Drosophila melanogaster Ndg – Nidogen

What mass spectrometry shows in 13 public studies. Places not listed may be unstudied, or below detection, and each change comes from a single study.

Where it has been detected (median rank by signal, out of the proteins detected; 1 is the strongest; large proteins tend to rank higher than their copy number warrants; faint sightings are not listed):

  female reproductive tract  #190 of 1700 (1 study)
  male accessory gland  #300 of 1500 (1 study)
  testis  #760 of 5700 (1 study)
  head  #760 of 4600 (4 studies, 270 to 1200)
  whole body  #770 of 3100 (3 studies, 770 to 1200)
  prepupa  #1200 of 6900 (1 study)
  larva  #1200 of 5100 (2 studies, 990 to 1500)
  midgut  #1000 of 2400 (1 study)

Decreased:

  P. entomophila infection (16 h) vs uninfected, in dissected guts of adult female Drosophila melanogaster: 1.6x (n=5)

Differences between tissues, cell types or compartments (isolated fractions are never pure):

  jump muscle vs flight muscle, in Drosophila melanogaster: 2x higher (n=2)